Ostc, Oligosaccharyltransferase complex subunit OSTC, Rattus norvegicus

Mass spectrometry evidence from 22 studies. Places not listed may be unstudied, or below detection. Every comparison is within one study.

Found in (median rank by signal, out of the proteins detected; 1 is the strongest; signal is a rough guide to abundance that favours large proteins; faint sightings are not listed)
bone marrow mesenchymal stromal cells; #630 of 7300 (1 study)
INS-1E cells; #700 of 6300 (2 studies, 340 to 1100)
primary hepatocytes; #750 of 2200 (1 study)
NR8383 cells; #1700 of 6000 (1 study)
cultured neuronal cells; #2000 of 6300 (1 study)
spinal cord; #1800 of 4900 (3 studies, 880 to 2400)
liver; #1400 of 2800 (7 studies, 590 to 2800)
Sertoli cells; #2100 of 4400 (1 study)
cardiomyocytes; #2200 of 4000 (1 study)
spermatocytes; #2700 of 4300 (1 study)
INS-1 cells; #2700 of 4600 (1 study)
neurointermediate lobe of pituitary; #3700 of 7000 (1 study)
spermatids; #3000 of 4200 (1 study)

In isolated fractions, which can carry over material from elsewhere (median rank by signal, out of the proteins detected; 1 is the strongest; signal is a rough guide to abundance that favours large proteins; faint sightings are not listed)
INS-1E cells, membranes; #140 of 9300 (1 study)
INS-1E cells, nucleus; #490 of 9300 (1 study)
liver, microsomes; #440 of 5400 (1 study)

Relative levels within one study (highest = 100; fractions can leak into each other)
fractions of INS-1E cells: membranes 100, nucleus 45, whole 43, cytoplasm 1

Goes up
angiotumoroids of primary rat breast tumor cells co-cultured with adipose-derived microvascular fragments in low-attachment culture vs spheroids of primary rat breast tumor cells grown in low-attachment culture | angiotumoroid (tumor cells plus microvascular fragments) vs tumor cell spheroid | 1.7× (n=4)
liver of adult female Wistar rats | pregnancy (day 18 of gestation) vs non-pregnant | 2.1× (n=7)

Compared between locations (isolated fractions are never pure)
Rattus norvegicus INS-1E cells | cytoplasm vs total lysate | 170× lower (n=3)
Rattus norvegicus INS-1E cells | membrane fraction vs total lysate | 1.9× higher (n=3)
Rattus norvegicus | testis vs liver | 2.1× lower (n=3)